**Staphylococcus aureus Large ribosomal subunit protein bL32 (rpmF) [Q2FHV3]**

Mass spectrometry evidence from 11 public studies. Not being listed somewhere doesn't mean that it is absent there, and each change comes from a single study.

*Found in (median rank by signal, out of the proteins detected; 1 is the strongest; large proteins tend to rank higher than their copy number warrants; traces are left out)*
cultured cells | rank 230 of 1300 (10 studies, middle half 96 to 330)

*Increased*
16 h vs 3 h of growth — secreted proteins from Staphylococcus aureus USA300 LAC cultures grown in TSB — 4.1-fold (n=4)

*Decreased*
pooled human serum (2 h) vs RPMI 1640 medium (2 h) — Staphylococcus aureus strain BPH2760 cultured cells — 2.3-fold (n=6)
pooled human serum (2 h) vs RPMI 1640 medium (2 h) — Staphylococcus aureus strain BPH2819 cultured cells — 2.1-fold (n=6)
cefazolin (16 µg/mL) vs untreated — Staphylococcus aureus USA300 JE2 cultures in BHI broth — 1.6-fold (n=3)
growth on bovine serum vs growth on BHI — Staphylococcus aureus JE2 (MRSA) cultures grown on agar — 5.1-fold (n=5)
growth in milk vs growth on BHI — Staphylococcus aureus JE2 (MRSA) cultures grown on agar — 6.3-fold (n=5)